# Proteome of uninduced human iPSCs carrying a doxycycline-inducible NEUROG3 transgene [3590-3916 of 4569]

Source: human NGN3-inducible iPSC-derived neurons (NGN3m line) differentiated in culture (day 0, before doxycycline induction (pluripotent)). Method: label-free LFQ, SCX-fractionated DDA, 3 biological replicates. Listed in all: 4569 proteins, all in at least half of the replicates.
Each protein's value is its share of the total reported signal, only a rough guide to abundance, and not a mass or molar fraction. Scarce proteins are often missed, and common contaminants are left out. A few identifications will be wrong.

| gene name | amount (ppm) | detected in |
| --- | --- | --- |
| TOP3B | 19 | 3/3 |
| EPHA2 | 19 | 3/3 |
| FREM2 | 19 | 3/3 |
| USP4 | 19 | 3/3 |
| RAB23 | 19 | 3/3 |
| SHTN1 | 19 | 3/3 |
| CREBBP | 19 | 3/3 |
| ARMC9 | 19 | 3/3 |
| PIN4 | 19 | 3/3 |
| ZCCHC17 | 19 | 3/3 |
| POLR3C | 18 | 3/3 |
| ARHGEF10 | 18 | 3/3 |
| MYO18A | 18 | 3/3 |
| ANO10 | 18 | 3/3 |
| PSME3IP1 | 18 | 3/3 |
| FTSJ1 | 18 | 3/3 |
| TASOR2 | 18 | 3/3 |
| COA1 | 18 | 2/3 |
| ISCA1 | 18 | 3/3 |
| GOPC | 18 | 3/3 |
| FIBP | 18 | 3/3 |
| MED25 | 18 | 3/3 |
| RSBN1L | 18 | 3/3 |
| MFN1 | 18 | 3/3 |
| SREK1 | 18 | 2/3 |
| TRMT2A | 18 | 3/3 |
| MLLT1 | 18 | 3/3 |
| ZDHHC13 | 18 | 3/3 |
| PARS2 | 18 | 3/3 |
| RBM22 | 18 | 3/3 |
| MFN2 | 18 | 3/3 |
| CORO2A | 18 | 3/3 |
| ETHE1 | 18 | 3/3 |
| NDRG2 | 18 | 3/3 |
| GTPBP6 | 18 | 3/3 |
| WIPI2 | 18 | 3/3 |
| STX8 | 18 | 3/3 |
| CMBL | 18 | 3/3 |
| MAPK14 | 18 | 3/3 |
| BRD8 | 18 | 3/3 |
| CTNNAL1 | 18 | 3/3 |
| SORBS1 | 18 | 3/3 |
| PDIA5 | 18 | 3/3 |
| MKLN1 | 18 | 3/3 |
| TLK1 | 18 | 3/3 |
| PAPOLG | 18 | 3/3 |
| THAP11 | 18 | 3/3 |
| PTPRF | 18 | 3/3 |
| RHPN2 | 18 | 3/3 |
| NLGN4X/NLGN4Y | 18 | 3/3 |
| DGKZ | 18 | 3/3 |
| POLRMT | 18 | 3/3 |
| MIOS | 18 | 3/3 |
| RNF113A | 18 | 3/3 |
| CRELD2 | 18 | 3/3 |
| PIP4K2B | 18 | 3/3 |
| RMND5A | 18 | 3/3 |
| APTX | 18 | 3/3 |
| ADGRL2 | 18 | 3/3 |
| RHOG | 18 | 3/3 |
| E2F4 | 18 | 3/3 |
| STAT2 | 18 | 3/3 |
| CCNH | 18 | 3/3 |
| IDH3G | 18 | 3/3 |
| SPAST | 18 | 3/3 |
| CUSTOS | 18 | 3/3 |
| AS3MT | 18 | 3/3 |
| EXOC5 | 18 | 3/3 |
| SLC25A11 | 18 | 2/3 |
| ABI2 | 18 | 3/3 |
| UNC119 | 18 | 3/3 |
| P4HA1 | 18 | 3/3 |
| IVNS1ABP | 18 | 2/3 |
| WDR6 | 18 | 3/3 |
| CDYL | 18 | 3/3 |
| BRD1 | 18 | 3/3 |
| PEX5 | 18 | 3/3 |
| ORC1 | 18 | 3/3 |
| EMC8 | 18 | 2/3 |
| PCYT1A | 17 | 2/3 |
| GALNT2 | 17 | 3/3 |
| RNASET2 | 17 | 3/3 |
| ARFRP1 | 17 | 3/3 |
| FAM107B | 17 | 3/3 |
| SECISBP2 | 17 | 3/3 |
| ASAP3 | 17 | 3/3 |
| GPN1 | 17 | 3/3 |
| NCOA2 | 17 | 3/3 |
| GUF1 | 17 | 3/3 |
| AKAP9 | 17 | 3/3 |
| TIMELESS | 17 | 3/3 |
| LDB1 | 17 | 2/3 |
| PDK1 | 17 | 3/3 |
| SPAG5 | 17 | 3/3 |
| CEP131 | 17 | 3/3 |
| RHOT1 | 17 | 3/3 |
| AMPD2 | 17 | 3/3 |
| THADA | 17 | 3/3 |
| AACS | 17 | 3/3 |
| EXOC6B | 17 | 3/3 |
| TRIM2 | 17 | 3/3 |
| PPP1R2/PPP1R2B | 17 | 3/3 |
| HLTF | 17 | 3/3 |
| GNAO1 | 17 | 3/3 |
| NAA30 | 17 | 3/3 |
| CLSPN | 17 | 3/3 |
| TNRC6B | 17 | 3/3 |
| MAD2L1 | 17 | 2/3 |
| SIPA1L1 | 17 | 3/3 |
| PAPSS2 | 17 | 3/3 |
| SH3BP4 | 17 | 3/3 |
| EHD3 | 17 | 3/3 |
| RFX1 | 17 | 3/3 |
| CACTIN | 17 | 3/3 |
| PACS1 | 17 | 3/3 |
| RAP2B | 17 | 3/3 |
| SULT1A4/SULT1A3 | 17 | 3/3 |
| ISCA2 | 17 | 3/3 |
| FAM117B | 17 | 3/3 |
| CLU | 17 | 3/3 |
| STRIP1 | 17 | 3/3 |
| ABT1 | 17 | 3/3 |
| SRGAP2/SRGAP2C/SRGAP2B | 17 | 3/3 |
| SEL1L | 17 | 2/3 |
| ATP6AP1 | 17 | 2/3 |
| TACC2 | 17 | 3/3 |
| PTS | 17 | 3/3 |
| AP4E1 | 17 | 3/3 |
| SETMAR | 17 | 3/3 |
| GGA1 | 17 | 2/3 |
| HAUS2 | 17 | 3/3 |
| RDH13 | 17 | 3/3 |
| FAM83D | 17 | 3/3 |
| ERAP1 | 17 | 3/3 |
| N4BP3 | 16 | 3/3 |
| TDP1 | 16 | 3/3 |
| DHX16 | 16 | 3/3 |
| GLE1 | 16 | 2/3 |
| NCAPD3 | 16 | 3/3 |
| PXDN | 16 | 3/3 |
| ARAP3 | 16 | 3/3 |
| ARMC1 | 16 | 2/3 |
| MSL1 | 16 | 3/3 |
| KAT8 | 16 | 3/3 |
| RIOX2 | 16 | 3/3 |
| MVB12A | 16 | 3/3 |
| PRUNE1 | 16 | 3/3 |
| TOR1A | 16 | 3/3 |
| NUB1 | 16 | 3/3 |
| CRTC1 | 16 | 3/3 |
| QSOX2 | 16 | 3/3 |
| INPPL1 | 16 | 3/3 |
| IMPDH1 | 16 | 3/3 |
| COL6A1 | 16 | 3/3 |
| CCDC90B | 16 | 3/3 |
| CFAP20 | 16 | 3/3 |
| CHP1 | 16 | 2/3 |
| PBX2 | 16 | 2/3 |
| POMK | 16 | 3/3 |
| DCLK1 | 16 | 3/3 |
| CKS2 | 16 | 3/3 |
| RALBP1 | 16 | 3/3 |
| PKN2 | 16 | 3/3 |
| SORT1 | 16 | 3/3 |
| MPDZ | 16 | 3/3 |
| MORF4L2 | 16 | 2/3 |
| ASPSCR1 | 16 | 3/3 |
| COPS7B | 16 | 2/3 |
| CAMSAP1 | 16 | 3/3 |
| MED29 | 16 | 3/3 |
| WDR33 | 16 | 2/3 |
| PRRC2B | 16 | 3/3 |
| MELK | 16 | 3/3 |
| PTPN2 | 16 | 3/3 |
| TOP3A | 16 | 2/3 |
| CNOT7 | 16 | 2/3 |
| ACOT1/ACOT2 | 16 | 3/3 |
| GNPAT | 16 | 3/3 |
| BCL10 | 16 | 3/3 |
| MON2 | 16 | 2/3 |
| NUDT2 | 16 | 2/3 |
| DCAF8 | 16 | 3/3 |
| GPAT4 | 16 | 3/3 |
| DST | 16 | 3/3 |
| KYAT1 | 16 | 3/3 |
| DBR1 | 16 | 2/3 |
| ACTR10 | 16 | 3/3 |
| ARHGAP19 | 16 | 3/3 |
| ROBO1 | 16 | 3/3 |
| LONP2 | 16 | 3/3 |
| CHCHD1 | 16 | 2/3 |
| HEXA | 16 | 2/3 |
| BCL9L | 16 | 3/3 |
| PATZ1 | 16 | 3/3 |
| PLEKHO2 | 16 | 2/3 |
| MCM3AP | 16 | 3/3 |
| C2orf69 | 16 | 3/3 |
| LRP8 | 16 | 3/3 |
| FLT1 | 16 | 3/3 |
| SLC25A22 | 16 | 3/3 |
| WNK1 | 16 | 3/3 |
| SNX4 | 16 | 3/3 |
| PPIP5K2 | 16 | 3/3 |
| CXXC1 | 16 | 3/3 |
| CNMD | 16 | 3/3 |
| ZBTB40 | 16 | 3/3 |
| CIAO2B | 15 | 3/3 |
| MARK3 | 15 | 2/3 |
| PREB | 15 | 3/3 |
| TRNT1 | 15 | 3/3 |
| PISD | 15 | 2/3 |
| POLR2M | 15 | 3/3 |
| AURKA | 15 | 2/3 |
| TENT4B | 15 | 3/3 |
| COPRS | 15 | 3/3 |
| GSE1 | 15 | 3/3 |
| NAGA | 15 | 2/3 |
| PANK4 | 15 | 3/3 |
| HAUS3 | 15 | 3/3 |
| SPR | 15 | 3/3 |
| UXS1 | 15 | 3/3 |
| PCCA | 15 | 3/3 |
| FARP1 | 15 | 3/3 |
| FOCAD | 15 | 3/3 |
| ARHGEF18 | 15 | 3/3 |
| BAZ1A | 15 | 3/3 |
| SLC30A1 | 15 | 3/3 |
| SHPRH | 15 | 3/3 |
| MRS2 | 15 | 3/3 |
| RPAIN | 15 | 2/3 |
| GIT1 | 15 | 2/3 |
| NANOG/NANOGP1/NANOGP8 | 15 | 3/3 |
| TRIM27 | 15 | 3/3 |
| PHF14 | 15 | 3/3 |
| GNG10 | 15 | 2/3 |
| INTS13 | 15 | 3/3 |
| NCBP2 | 15 | 2/3 |
| TAF4 | 15 | 3/3 |
| CDK6 | 15 | 3/3 |
| ZNF384 | 15 | 3/3 |
| SIRT5 | 15 | 3/3 |
| NARS2 | 15 | 3/3 |
| CARNMT1 | 15 | 2/3 |
| CAMSAP3 | 15 | 3/3 |
| CNOT4 | 15 | 3/3 |
| MACROD1 | 15 | 3/3 |
| BARGIN/SH3BP1 | 15 | 3/3 |
| DOCK1 | 15 | 3/3 |
| NAV2 | 15 | 3/3 |
| URB2 | 15 | 3/3 |
| DNPEP | 15 | 2/3 |
| TBL2 | 15 | 3/3 |
| FLYWCH2 | 15 | 3/3 |
| MED23 | 15 | 3/3 |
| EIF4ENIF1 | 15 | 3/3 |
| VIPAS39 | 15 | 2/3 |
| POGK | 15 | 3/3 |
| DCP1A | 15 | 3/3 |
| POLR2I | 15 | 3/3 |
| RBM45 | 15 | 2/3 |
| RPAP1 | 15 | 3/3 |
| ARFGEF2 | 15 | 3/3 |
| LHPP | 15 | 3/3 |
| ADA | 15 | 3/3 |
| UIMC1 | 15 | 3/3 |
| ELMO2 | 15 | 2/3 |
| ZNF644 | 15 | 3/3 |
| WNK3 | 15 | 2/3 |
| PALLD | 15 | 3/3 |
| CNNM3 | 15 | 3/3 |
| ZMYM1 | 15 | 3/3 |
| UTP23 | 15 | 3/3 |
| MCRS1 | 15 | 3/3 |
| GRK2 | 15 | 3/3 |
| MTMR9 | 15 | 3/3 |
| DAB2 | 15 | 2/3 |
| GGA3 | 15 | 3/3 |
| ABHD12 | 15 | 3/3 |
| DDX51 | 15 | 2/3 |
| CHTF18 | 14 | 3/3 |
| LENG8 | 14 | 3/3 |
| ITM2B | 14 | 3/3 |
| FAM193A | 14 | 2/3 |
| RAB3B | 14 | 3/3 |
| PIP5K1A | 14 | 3/3 |
| PLOD3 | 14 | 3/3 |
| ABCC1 | 14 | 3/3 |
| RXRA | 14 | 3/3 |
| MEX3B | 14 | 3/3 |
| TMF1 | 14 | 3/3 |
| PIP4K2C | 14 | 3/3 |
| GCAT | 14 | 3/3 |
| TSC2 | 14 | 3/3 |
| ZWINT | 14 | 3/3 |
| PMS2 | 14 | 3/3 |
| CAPN2 | 14 | 3/3 |
| SENP6 | 14 | 3/3 |
| PBK | 14 | 3/3 |
| NIPSNAP3A | 14 | 2/3 |
| ATP2B4 | 14 | 3/3 |
| SNTB1 | 14 | 3/3 |
| WWP2 | 14 | 3/3 |
| HAGH | 14 | 3/3 |
| SLC27A2 | 14 | 3/3 |
| KDR | 14 | 3/3 |
| GNB1L | 14 | 3/3 |
| KMT2D | 14 | 3/3 |
| CUEDC2 | 14 | 2/3 |
| MCL1 | 14 | 3/3 |
| SEMA6A | 14 | 3/3 |
| MMADHC | 14 | 2/3 |
| BABAM2 | 14 | 2/3 |
| VPS36 | 14 | 2/3 |
| PTTG1/PTTG2 | 14 | 3/3 |
| MRPS11 | 14 | 2/3 |
| ZC3H7A | 14 | 3/3 |
| PHLPP1 | 14 | 3/3 |
| ZNF609 | 14 | 2/3 |
| AHNAK | 14 | 3/3 |
| STX17 | 14 | 3/3 |
| TNIK | 14 | 3/3 |
| SNX33 | 14 | 3/3 |
| KIDINS220 | 14 | 2/3 |
| SYNJ2BP | 14 | 2/3 |
| COMMD6 | 14 | 2/3 |
| MBTD1 | 14 | 3/3 |
| SLC4A7 | 14 | 3/3 |